Gallus gallus palmitoyl-protein thioesterase 1 precursor (NP_001026074.1)

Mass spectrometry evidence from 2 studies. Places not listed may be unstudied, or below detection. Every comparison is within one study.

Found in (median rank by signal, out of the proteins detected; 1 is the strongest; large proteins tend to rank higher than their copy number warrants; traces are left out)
  egg tooth: #640 of 1400 (1 study)
  upper beak epithelium: #760 of 1500 (1 study)
  DF-1 cells: #1300 of 2800 (1 study)
  DF-1 cells (Gallus gallus with Infectious bursal disease virus): #1400 of 2900 (1 study)